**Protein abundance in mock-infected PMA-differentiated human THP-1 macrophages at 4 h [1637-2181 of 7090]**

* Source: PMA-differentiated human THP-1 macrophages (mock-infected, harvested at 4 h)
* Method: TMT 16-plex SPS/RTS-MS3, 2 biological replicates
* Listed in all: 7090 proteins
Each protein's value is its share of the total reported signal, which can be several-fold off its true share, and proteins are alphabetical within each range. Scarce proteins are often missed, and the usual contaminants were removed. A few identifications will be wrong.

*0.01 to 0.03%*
gene	name
AACS	Acetoacetyl-CoA synthetase
ABR	Active breakpoint cluster region-related protein
ACP1	Low molecular weight phosphotyrosine protein phosphatase
ACTR10	Actin-related protein 10
ACY1	Aminoacylase-1
ADAM9	Disintegrin and metalloproteinase domain-containing protein 9
ADGRE5	Adhesion G protein-coupled receptor E5
ADNP	Activity-dependent neuroprotector homeobox protein
AFG2B	ATPase family gene 2 protein homolog B
AHCYL1	S-adenosylhomocysteine hydrolase-like protein 1
AIF1	Allograft inflammatory factor 1
AIMP2	Aminoacyl tRNA synthase complex-interacting multifunctional protein 2
AK4	Adenylate kinase 4, mitochondrial
AK6	Adenylate kinase isoenzyme 6
AKAP17A	A-kinase anchor protein 17A
AKT1	RAC-alpha serine/threonine-protein kinase
ALAD	Delta-aminolevulinic acid dehydratase
ALAS1	5-aminolevulinate synthase, non-specific, mitochondrial
ALDH16A1	Aldehyde dehydrogenase family 16 member A1
ALDH1B1	Aldehyde dehydrogenase X, mitochondrial
ALDH6A1	Methylmalonate-semialdehyde/malonate-semialdehyde dehydrogenase [acylating], mitochondrial
ALG5	Dolichyl-phosphate beta-glucosyltransferase
ANAPC7	Anaphase-promoting complex subunit 7
ANO6	Anoctamin-6
AP4B1	AP-4 complex subunit beta-1
AP4E1	AP-4 complex subunit epsilon-1
APIP	Methylthioribulose-1-phosphate dehydratase
APLP2	Amyloid beta precursor like protein 2
APMAP	Adipocyte plasma membrane-associated protein
AQR	RNA helicase aquarius
ARAP3	Arf-GAP with Rho-GAP domain, ANK repeat and PH domain-containing protein 3
ARFGAP3	ADP-ribosylation factor GTPase-activating protein 3
ARFGEF2	Brefeldin A-inhibited guanine nucleotide-exchange protein 2
ARHGAP12	Rho GTPase-activating protein 12
ARHGEF11	Rho guanine nucleotide exchange factor 11
ARID2	AT-rich interactive domain-containing protein 2
ARMCX3	Armadillo repeat-containing X-linked protein 3
ASAH1	Acid ceramidase
ASCC1	Activating signal cointegrator 1 complex subunit 1
ASMTL	Probable bifunctional dTTP/UTP pyrophosphatase/methyltransferase protein
ATAD1	Outer mitochondrial transmembrane helix translocase
ATAD3B	ATPase family AAA domain-containing protein 3B
ATG16L1	Autophagy-related protein 16-1
ATP13A3	Polyamine-transporting ATPase 13A3
ATP2B1	Plasma membrane calcium-transporting ATPase 1
AUP1	Lipid droplet-regulating VLDL assembly factor AUP1
BAG2	BAG family molecular chaperone regulator 2
BCAS2	Pre-mRNA-splicing factor SPF27
BCL2L13	Bcl-2-like protein 13
BCL2L2	Bcl-2-like protein 2
BCR	Breakpoint cluster region protein
BID	BH3-interacting domain death agonist
BIN2	Bridging integrator 2
BLTP3B	Bridge-like lipid transfer protein family member 3B
BMS1	Ribosome biogenesis protein BMS1 homolog
BOP1	Ribosome biogenesis protein BOP1
BRAF	Serine/threonine-protein kinase B-raf
BRD4	Bromodomain-containing protein 4
BRIX1	Ribosome biogenesis protein BRX1 homolog
C3	Complement C3
CALU	Calumenin
CAMK1	Calcium/calmodulin-dependent protein kinase type 1
CAMSAP1	Calmodulin-regulated spectrin-associated protein 1
CASP7	Caspase-7
CCDC47	PAT complex subunit CCDC47
CD44	CD44 antigen
CD9	CD9 antigen
CDC123	Translation initiation factor eIF2 assembly protein
CDC27	Cell division cycle protein 27 homolog
CDK5RAP2	CDK5 regulatory subunit-associated protein 2
CENPC	Centromere protein C
CHD1L	Chromodomain-helicase-DNA-binding protein 1-like
CHERP	Calcium homeostasis endoplasmic reticulum protein
CHID1	Chitinase domain-containing protein 1
CHMP2A	Charged multivesicular body protein 2a
CKB	Creatine kinase B-type
CLASP1	CLIP-associating protein 1
CLINT1	Clathrin interactor 1
CLPB	Mitochondrial disaggregase
CLTB	Clathrin light chain B
CNPY3	Protein canopy homolog 3
COA7	Cytochrome c oxidase assembly factor 7
COMMD10	COMM domain-containing protein 10
COPE	Coatomer subunit epsilon
COPG2	Coatomer subunit gamma-2
COPS5	COP9 signalosome complex subunit 5
COX5A	Cytochrome c oxidase subunit 5A, mitochondrial
CPPED1	Serine/threonine-protein phosphatase CPPED1
CPSF1	Cleavage and polyadenylation specificity factor subunit 1
CPSF2	Cleavage and polyadenylation specificity factor subunit 2
CPSF3	Cleavage and polyadenylation specificity factor subunit 3
CRYZ	Quinone oxidoreductase
CTDP1	RNA polymerase II subunit A C-terminal domain phosphatase
CTNNB1	Catenin beta-1
CTSA	Lysosomal protective protein
CTSL	Procathepsin L
CWF19L1	CWF19-like protein 1
CXorf38	Uncharacterized protein CXorf38
CYB5R1	NADH-cytochrome b5 reductase 1
CYP51A1	Lanosterol 14-alpha demethylase
CYTH4	Cytohesin-4
DAP3	Small ribosomal subunit protein mS29
DBT	Lipoamide acyltransferase component of branched-chain alpha-keto acid dehydrogenase complex, mitochondrial
DCAF1	DDB1- and CUL4-associated factor 1
DCTN2	Dynactin subunit 2
DCUN1D1	DCN1-like protein 1
DDX28	Probable ATP-dependent RNA helicase DDX28
DDX52	Probable ATP-dependent RNA helicase DDX52
DDX56	Probable ATP-dependent RNA helicase DDX56
DEF6	Differentially expressed in FDCP 6 homolog
DENND4B	DENN domain-containing protein 4B
DENND4C	DENN domain-containing protein 4C
DGKA	Diacylglycerol kinase alpha
DHPS	Deoxyhypusine synthase
DHRS1	Dehydrogenase/reductase SDR family member 1
DHRS7	Dehydrogenase/reductase SDR family member 7
DHX8	ATP-dependent RNA helicase DHX8
DKC1	H/ACA ribonucleoprotein complex subunit DKC1
DMXL1	DmX-like protein 1
DNAAF5	Dynein axonemal assembly factor 5
DNAJC10	DnaJ homolog subfamily C member 10
DNAJC2	DnaJ homolog subfamily C member 2
DNM3	Dynamin-3
DOK2	Docking protein 2
DOK3	Docking protein 3
DPM1	Dolichol-phosphate mannosyltransferase subunit 1
DRG2	Developmentally-regulated GTP-binding protein 2
DYNC1I2	Cytoplasmic dynein 1 intermediate chain 2
ECHDC1	Ethylmalonyl-CoA decarboxylase
EHBP1	EH domain-binding protein 1
EHBP1L1	EH domain-binding protein 1-like protein 1
EHD2	EH domain-containing protein 2
EIF2B3	Translation initiation factor eIF2B subunit gamma
EIF3H	Eukaryotic translation initiation factor 3 subunit H
ELOC	Elongin-C
EMG1	Ribosomal RNA small subunit methyltransferase NEP1
EML2	Echinoderm microtubule-associated protein-like 2
ENG	Endoglin
ERH	Enhancer of rudimentary homolog
ERMP1	Endoplasmic reticulum metallopeptidase 1
ESF1	ESF1 homolog
ETFDH	Electron transfer flavoprotein-ubiquinone oxidoreductase, mitochondrial
ETHE1	Persulfide dioxygenase ETHE1, mitochondrial
EWSR1	RNA-binding protein EWS
EXOC2	Exocyst complex component 2
EXOC3	Exocyst complex component 3
EXOC8	Exocyst complex component 8
FAM114A2	Protein FAM114A2
FAM120A	Constitutive coactivator of PPAR-gamma-like protein 1
FAM98A	Protein FAM98A
FAR1	Fatty acyl-CoA reductase 1
FBL	rRNA 2'-O-methyltransferase fibrillarin
FCHO2	F-BAR domain only protein 2
FIP1L1	Pre-mRNA 3'-end-processing factor FIP1
FKBP2	Peptidyl-prolyl cis-trans isomerase FKBP2
FKBP3	Peptidyl-prolyl cis-trans isomerase FKBP3
FLYWCH2	FLYWCH family member 2
FOCAD	Focadhesin
FRMD4A	FERM domain-containing protein 4A
GALNT4	Polypeptide N-acetylgalactosaminyltransferase 4
GATM	Glycine amidinotransferase, mitochondrial
GBA1	Lysosomal acid glucosylceramidase
GET3	ATPase GET3
GGCT	Gamma-glutamylcyclotransferase
GGH	Gamma-glutamyl hydrolase
GGPS1	Geranylgeranyl pyrophosphate synthase
GIT1	ARF GTPase-activating protein GIT1
GLIPR2	Golgi-associated plant pathogenesis-related protein 1
GMIP	GEM-interacting protein
GNB4	Guanine nucleotide-binding protein subunit beta-4
GNL2	Nucleolar GTP-binding protein 2
GNPAT	Dihydroxyacetone phosphate acyltransferase
GNS	N-acetylglucosamine-6-sulfatase
GPATCH8	G patch domain-containing protein 8
GPD1L	Glycerol-3-phosphate dehydrogenase 1-like protein
GPX1	Glutathione peroxidase 1
GRSF1	G-rich sequence factor 1
GSR	Glutathione reductase, mitochondrial
GSS	Glutathione synthetase
GTF2F1	General transcription factor IIF subunit 1
GYS1	Glycogen [starch] synthase, muscle
H6PD	GDH/6PGL endoplasmic bifunctional protein
HADH	Hydroxyacyl-coenzyme A dehydrogenase, mitochondrial
HAUS3	HAUS augmin-like complex subunit 3
HAUS6	HAUS augmin-like complex subunit 6
HEATR3	HEAT repeat-containing protein 3
HEBP1	Heme-binding protein 1
HEBP2	Heme-binding protein 2
HELZ	Probable helicase with zinc finger domain
HELZ2	3'-5' exoribonuclease HELZ2
HINT1	Adenosine 5'-monophosphoramidase HINT1
HIVEP3	Transcription factor HIVEP3
HMGB3	High mobility group protein B3
HMGCR	3-hydroxy-3-methylglutaryl-coenzyme A reductase
HMGN1	Non-histone chromosomal protein HMG-14
HNRNPH3	Heterogeneous nuclear ribonucleoprotein H3
HOMER3	Homer protein homolog 3
HPCAL1	Hippocalcin-like protein 1
HPS3	BLOC-2 complex member HPS3
HSPA14	Heat shock 70 kDa protein 14
HTATSF1	17S U2 SnRNP complex component HTATSF1
IFIH1	Interferon-induced helicase C domain-containing protein 1
IGBP1	Immunoglobulin-binding protein 1
IKBIP	Inhibitor of nuclear factor kappa-B kinase-interacting protein
IKBKB	Inhibitor of nuclear factor kappa-B kinase subunit beta
IKBKG	NF-kappa-B essential modulator
IL1RN	Interleukin-1 receptor antagonist protein
INA	Alpha-internexin
INTS13	Integrator complex subunit 13
INTS3	Integrator complex subunit 3
INTS7	Integrator complex subunit 7
IRF5	Interferon regulatory factor 5
ISOC1	Isochorismatase domain-containing protein 1
ITGB5	Integrin beta-5
IWS1	Protein IWS1 homolog
KANK2	KN motif and ankyrin repeat domain-containing protein 2
KCNAB2	Voltage-gated potassium channel subunit beta-2
KDM5B	Lysine-specific demethylase 5B
KDM5C	Lysine-specific demethylase 5C
KIAA0319L	Dyslexia-associated protein KIAA0319-like protein
KIF2A	Kinesin-like protein KIF2A
KIF5A	Kinesin heavy chain isoform 5A
KPNA6	Importin subunit alpha-7
KRI1	Protein KRI1 homolog
LARP4B	La-related protein 4B
LEMD3	Inner nuclear membrane protein Man1
LGALS9	Galectin-9
LIG3	DNA ligase 3
LIG4	DNA ligase 4
LIMS1	LIM and senescent cell antigen-like-containing domain protein 1
LMAN1	Protein ERGIC-53
LNPEP	Leucyl-cystinyl aminopeptidase
LPCAT2	Lysophosphatidylcholine acyltransferase 2
LPP	Lipoma-preferred partner
LRCH3	DISP complex protein LRCH3
LRCH4	Leucine-rich repeat and calponin homology domain-containing protein 4
LRP1	Prolow-density lipoprotein receptor-related protein 1
LRRC40	Leucine-rich repeat-containing protein 40
LSP1	Lymphocyte-specific protein 1
LUZP1	Leucine zipper protein 1
LYPLA1	Acyl-protein thioesterase 1
LZTFL1	Leucine zipper transcription factor-like protein 1
M6PR	Cation-dependent mannose-6-phosphate receptor
MACO1	Macoilin
MAIP1	m-AAA protease-interacting protein 1, mitochondrial
MAN2A1	Alpha-mannosidase 2
MAP3K7	Mitogen-activated protein kinase kinase kinase 7
MAP4K4	Mitogen-activated protein kinase kinase kinase kinase 4
MAPK3	Mitogen-activated protein kinase 3
MARCKS	Myristoylated alanine-rich C-kinase substrate
MARF1	Meiosis regulator and mRNA stability factor 1
MARK2	Serine/threonine-protein kinase MARK2
MCAT	Malonyl-CoA-acyl carrier protein transacylase, mitochondrial
MCMBP	Mini-chromosome maintenance complex-binding protein
MECP2	Methyl-CpG-binding protein 2
MED1	Mediator of RNA polymerase II transcription subunit 1
MED12	Mediator of RNA polymerase II transcription subunit 12
MELTF	Melanotransferrin
MESD	LRP chaperone MESD
MGAT1	Alpha-1,3-mannosyl-glycoprotein 2-beta-N-acetylglucosaminyltransferase
MIA2	Melanoma inhibitory activity protein 2
MICAL2	[F-actin]-monooxygenase MICAL2
MKI67	Proliferation marker protein Ki-67
MKLN1	Muskelin
MMUT	Methylmalonyl-CoA mutase, mitochondrial
MOB1B	MOB kinase activator 1B
MPP1	55 kDa erythrocyte membrane protein
MRI1	Methylthioribose-1-phosphate isomerase
MRPL1	Large ribosomal subunit protein uL1m
MRPL11	Large ribosomal subunit protein uL11m
MRPL15	Large ribosomal subunit protein uL15m
MRPL19	Large ribosomal subunit protein bL19m
MRPL24	Large ribosomal subunit protein uL24m
MRPL39	Large ribosomal subunit protein mL39
MRPL44	Large ribosomal subunit protein mL44
MRPL49	Large ribosomal subunit protein mL49
MRPL51	Large ribosomal subunit protein mL51
MTM1	Myotubularin
MTMR14	Phosphatidylinositol-3,5-bisphosphate 3-phosphatase MTMR14
MVD	Diphosphomevalonate decarboxylase
MVK	Mevalonate kinase
MYCBP	c-Myc-binding protein
MYG1	MYG1 exonuclease
MYH14	Myosin-14
MYL12B	Myosin regulatory light chain 12B
MYO1C	Unconventional myosin-Ic
NAA10	N-alpha-acetyltransferase 10
NACA	Nascent polypeptide-associated complex subunit alpha, muscle-specific form
NADSYN1	Glutamine-dependent NAD(+) synthetase
NANS	N-acetylneuraminate-9-phosphate synthase
NAP1L4	Nucleosome assembly protein 1-like 4
NBN	Nibrin
NCAPG	Condensin complex subunit 3
NCF2	Neutrophil cytosol factor 2
NCK1	SH2/SH3 adapter protein NCK1
NDUFA5	NADH dehydrogenase [ubiquinone] 1 alpha subcomplex subunit 5
NDUFV1	NADH dehydrogenase [ubiquinone] flavoprotein 1, mitochondrial
NDUFV2	NADH dehydrogenase [ubiquinone] flavoprotein 2, mitochondrial
NEK6	Serine/threonine-protein kinase Nek6
NELFB	Negative elongation factor B
NELFE	Negative elongation factor E
NEMF	Ribosome quality control complex subunit NEMF
NFXL1	NF-X1-type zinc finger protein NFXL1
NHLRC2	NHL repeat-containing protein 2
NHP2	H/ACA ribonucleoprotein complex subunit 2
NIP7	60S ribosome subunit biogenesis protein NIP7 homolog
NIPSNAP3A	Protein NipSnap homolog 3A
NIT2	Omega-amidase NIT2
NMT1	Glycylpeptide N-tetradecanoyltransferase 1
NOP16	Nucleolar protein 16
NPL	N-acetylneuraminate lyase
NSA2	Ribosome biogenesis protein NSA2 homolog
NUMB	Protein numb homolog
NVL	Nuclear valosin-containing protein-like
OAS2	2'-5'-oligoadenylate synthase 2
OAT	Ornithine aminotransferase, mitochondrial
OGA	Protein O-GlcNAcase
OPA1	Dynamin-like GTPase OPA1, mitochondrial
OSGEP	tRNA N6-adenosine threonylcarbamoyltransferase
OTUD4	OTU domain-containing protein 4
OXSR1	Serine/threonine-protein kinase OSR1
PACS1	Phosphofurin acidic cluster sorting protein 1
PAF1	RNA polymerase II-associated factor 1 homolog
PAK1	Serine/threonine-protein kinase PAK 1
PANK4	4'-phosphopantetheine phosphatase
PARP9	Protein mono-ADP-ribosyltransferase PARP9
PATL1	Protein PAT1 homolog 1
PCBP3	Poly(rC)-binding protein 3
PCID2	PCI domain-containing protein 2
PCK2	Phosphoenolpyruvate carboxykinase [GTP], mitochondrial
PCYT2	Ethanolamine-phosphate cytidylyltransferase
PDHX	Pyruvate dehydrogenase protein X component, mitochondrial
PDLIM1	PDZ and LIM domain protein 1
PDLIM4	PDZ and LIM domain protein 4
PDXK	Pyridoxal kinase
PEBP1	Phosphatidylethanolamine-binding protein 1
PES1	Pescadillo homolog
PEX1	Peroxisomal ATPase PEX1
PFDN6	Prefoldin subunit 6
PFKFB4	6-phosphofructo-2-kinase/fructose-2,6-bisphosphatase 4
PGM1	Phosphoglucomutase-1
PHLDB1	Pleckstrin homology-like domain family B member 1
PICALM	Phosphatidylinositol-binding clathrin assembly protein
PIK3C2A	Phosphatidylinositol 4-phosphate 3-kinase C2 domain-containing subunit alpha
PIK3R2	Phosphatidylinositol 3-kinase regulatory subunit beta
PINLYP	phospholipase A2 inhibitor and Ly6/PLAUR domain-containing protein
PLEK	Pleckstrin
PLEKHO1	Pleckstrin homology domain-containing family O member 1
PLPBP	Pyridoxal phosphate homeostasis protein
PMPCA	Mitochondrial-processing peptidase subunit alpha
PMPCB	Mitochondrial-processing peptidase subunit beta
PNPLA6	Patatin-like phospholipase domain-containing protein 6
POLB	DNA polymerase beta
POLR1C	DNA-directed RNA polymerases I and III subunit RPAC1
POLR1E	DNA-directed RNA polymerase I subunit RPA49
PPAT	Amidophosphoribosyltransferase
PPP1R12A	Protein phosphatase 1 regulatory subunit 12A
PPP1R18	Phostensin
PPP1R7	Protein phosphatase 1 regulatory subunit 7
PPP1R9B	Neurabin-2
PPP3R1	Calcineurin subunit B type 1
PPP6C	Serine/threonine-protein phosphatase 6 catalytic subunit
PPP6R1	Serine/threonine-protein phosphatase 6 regulatory subunit 1
PRKRA	Interferon-inducible double-stranded RNA-dependent protein kinase activator A
PRMT3	Protein arginine N-methyltransferase 3
PRP4K	Serine/threonine-protein kinase PRP4 homolog
PRPF31	U4/U6 small nuclear ribonucleoprotein Prp31
PRPF4	U4/U6 small nuclear ribonucleoprotein Prp4
PRPS2	Ribose-phosphate pyrophosphokinase 2
PSMB1	Proteasome subunit beta type-1
PSMD4	26S proteasome non-ATPase regulatory subunit 4
PSMD6	26S proteasome non-ATPase regulatory subunit 6
PSTPIP1	Proline-serine-threonine phosphatase-interacting protein 1
PTGES3	Prostaglandin E synthase 3
PTGR1	Prostaglandin reductase 1
PTGS1	Prostaglandin G/H synthase 1
PURB	Transcriptional regulator protein Pur-beta
QRSL1	Glutamyl-tRNA(Gln) amidotransferase subunit A, mitochondrial
RAB11B	Ras-related protein Rab-11B
RAB13	Ras-related protein Rab-13
RAB18	Ras-related protein Rab-18
RAB1A	Ras-related protein Rab-1A
RAB7B	Ras-related protein Rab-7b
RAC1	Ras-related C3 botulinum toxin substrate 1
RAD21	Double-strand-break repair protein rad21 homolog
RANBP1	Ran-specific GTPase-activating protein
RANBP9	Ran-binding protein 9
RASA3	Ras GTPase-activating protein 3
RBBP4	Histone-binding protein RBBP4
RBM12B	RNA-binding protein 12B
RBM39	RNA-binding protein 39
RBM4	RNA-binding protein 4
RBM47	RNA-binding protein 47
RBM8A	RNA-binding protein 8A
REL	Proto-oncogene c-Rel
RELB	Transcription factor RelB
RELCH	RAB11-binding protein RELCH
RGS10	Regulator of G-protein signaling 10
RHOB	Rho-related GTP-binding protein RhoB
RIC8A	Chaperone Ric-8A
RICTOR	Rapamycin-insensitive companion of mTOR
RNASEL	2-5A-dependent ribonuclease
RNGTT	mRNA-capping enzyme
RNMT	mRNA cap guanine-N(7) methyltransferase
RPL19	Large ribosomal subunit protein eL19
RPL35	Large ribosomal subunit protein uL29
RPS4Y1	Small ribosomal subunit protein eS4, Y isoform 1
RPS6KA2	Ribosomal protein S6 kinase alpha-2
RRS1	Ribosome biogenesis regulatory protein homolog
RTN1	Reticulon-1
RWDD1	RWD domain-containing protein 1
S100A4	Protein S100-A4
SAP18	Histone deacetylase complex subunit SAP18
SASH1	SAM and SH3 domain-containing protein 1
SCAF4	SR-related and CTD-associated factor 4
SCPEP1	Retinoid-inducible serine carboxypeptidase
SCYL1	N-terminal kinase-like protein
SDAD1	Protein SDA1 homolog
SDHB	Succinate dehydrogenase [ubiquinone] iron-sulfur subunit, mitochondrial
SEC13	Protein SEC13 homolog
SEC24A	Protein transport protein Sec24A
SEH1L	Nucleoporin SEH1
SEL1L	Protein sel-1 homolog 1
SEPTIN11	Septin-11
SERPINB6	Serpin B6
SETDB1	Histone-lysine N-methyltransferase SETDB1
SH3BGRL	Adapter SH3BGRL
SH3BGRL3	SH3 domain-binding glutamic acid-rich-like protein 3
SH3GLB2	Endophilin-B2
SH3PXD2B	SH3 and PX domain-containing protein 2B
SH3RF1	E3 ubiquitin-protein ligase SH3RF1
SIRT6	NAD-dependent protein deacylase sirtuin-6
SLC25A11	Mitochondrial 2-oxoglutarate/malate carrier protein
SLC25A19	Mitochondrial thiamine pyrophosphate carrier
SLC4A7	Sodium bicarbonate cotransporter 3
SMARCA5	SWI/SNF-related matrix-associated actin-dependent regulator of chromatin subfamily A member 5
SNAP23	Synaptosomal-associated protein 23
SNAP29	Synaptosomal-associated protein 29
SNRPB	Small nuclear ribonucleoprotein-associated proteins B and B'
SNRPC	U1 small nuclear ribonucleoprotein C
SNRPD2	Small nuclear ribonucleoprotein Sm D2
SNW1	SNW domain-containing protein 1
SNX2	Sorting nexin-2
SNX8	Sorting nexin-8
SPATS2L	SPATS2-like protein
SPECC1L	Cytospin-A
SPEN	Msx2-interacting protein
SPG7	Mitochondrial inner membrane m-AAA protease component paraplegin
SRCAP	Helicase SRCAP
SREK1	Splicing regulatory glutamine/lysine-rich protein 1
SRI	Sorcin
SRP14	Signal recognition particle 14 kDa protein
SRSF6	Serine/arginine-rich splicing factor 6
SSBP1	Single-stranded DNA-binding protein, mitochondrial
SSNA1	Microtubule nucleation factor SSNA1
ST14	Suppressor of tumorigenicity 14 protein
STAT5A	Signal transducer and activator of transcription 5A
STAT6	Signal transducer and activator of transcription 6
STIM1	Stromal interaction molecule 1
STK3	Serine/threonine-protein kinase 3
STRBP	Spermatid perinuclear RNA-binding protein
STX5	Syntaxin-5
SUMF2	Inactive C-alpha-formylglycine-generating enzyme 2
SYNJ2	Synaptojanin-2
TACC1	Transforming acidic coiled-coil-containing protein 1
TAP2	Antigen peptide transporter 2
TASOR	Protein TASOR
TAX1BP1	Tax1-binding protein 1
TBC1D10B	TBC1 domain family member 10B
TBC1D13	TBC1 domain family member 13
TBC1D23	TBC1 domain family member 23
TBC1D8B	TBC1 domain family member 8B
TBCA	Tubulin-specific chaperone A
TBK1	Serine/threonine-protein kinase TBK1
TBL3	Transducin beta-like protein 3
TCEA1	Transcription elongation factor A protein 1
TCP11L1	T-complex protein 11-like protein 1
TECR	Very-long-chain enoyl-CoA reductase
TEP1	Telomerase protein component 1
TERF2IP	Telomeric repeat-binding factor 2-interacting protein 1
TEX2	Testis-expressed protein 2
TGFB1	Transforming growth factor beta-1 proprotein
THADA	tRNA (32-2'-O)-methyltransferase regulator THADA
TLR2	Toll-like receptor 2
TMEM214	Transmembrane protein 214
TMEM43	Transmembrane protein 43
TNFAIP2	Tumor necrosis factor alpha-induced protein 2
TNRC6B	Trinucleotide repeat-containing gene 6B protein
TOMM34	Mitochondrial import receptor subunit TOM34
TOX4	TOX high mobility group box family member 4
TP53BP1	TP53-binding protein 1
TPD52L2	Tumor protein D54
TPP1	Tripeptidyl-peptidase 1
TRAPPC12	Trafficking protein particle complex subunit 12
TRIM13	E3 ubiquitin-protein ligase TRIM13
TRIM21	E3 ubiquitin-protein ligase TRIM21
TRIM24	Transcription intermediary factor 1-alpha
TRIM25	E3 ubiquitin/ISG15 ligase TRIM25
TRIP4	Activating signal cointegrator 1
TRMT1L	tRNA (guanine(27)-N(2))-dimethyltransferase
TSR1	Pre-rRNA-processing protein TSR1 homolog
TTC13	Tetratricopeptide repeat protein 13
TTC4	Tetratricopeptide repeat protein 4
TUBGCP3	Gamma-tubulin complex component 3
TXNDC5	Thioredoxin domain-containing protein 5
U2AF1	Splicing factor U2AF 35 kDa subunit
U2SURP	U2 snRNP-associated SURP motif-containing protein
UBA7	Ubiquitin-like modifier-activating enzyme 7
UBE2K	Ubiquitin-conjugating enzyme E2 K
UBE3A	Ubiquitin-protein ligase E3A
UBE3C	Ubiquitin-protein ligase E3C
UBE4B	Ubiquitin conjugation factor E4 B
UBP1	Upstream-binding protein 1
UBR1	E3 ubiquitin-protein ligase UBR1
USP10	Ubiquitin carboxyl-terminal hydrolase 10
USP4	Ubiquitin carboxyl-terminal hydrolase 4
UTP11	Probable U3 small nucleolar RNA-associated protein 11
UXS1	UDP-glucuronic acid decarboxylase 1
VPS13B	Intermembrane lipid transfer protein VPS13B
VPS26A	Vacuolar protein sorting-associated protein 26A
VPS36	Vacuolar protein-sorting-associated protein 36
VPS53	Vacuolar protein sorting-associated protein 53 homolog
VRK1	Serine/threonine-protein kinase VRK1
VTA1	Vacuolar protein sorting-associated protein VTA1 homolog
VWA8	von Willebrand factor A domain-containing protein 8
WAS	Actin nucleation-promoting factor WAS
WASH2P	WAS protein family homolog 2
WBP2	WW domain-binding protein 2
WDR36	WD repeat-containing protein 36
WDR45B	WD repeat domain phosphoinositide-interacting protein 3
WDR75	WD repeat-containing protein 75
WDR81	WD repeat-containing protein 81
XPO4	Exportin-4
XRCC1	DNA repair protein XRCC1
XRCC4	DNA repair protein XRCC4
YTHDC2	3'-5' RNA helicase YTHDC2
YTHDF3	YTH domain-containing family protein 3
YY1	Transcriptional repressor protein YY1
ZCCHC3	Zinc finger CCHC domain-containing protein 3
ZCCHC8	Zinc finger CCHC domain-containing protein 8
ZMYM4	Zinc finger MYM-type protein 4
ZNF318	Zinc finger protein 318
ZNF644	Zinc finger protein 644
ZNF800	Zinc finger protein 800
ZZEF1	Zinc finger ZZ-type and EF-hand domain-containing protein 1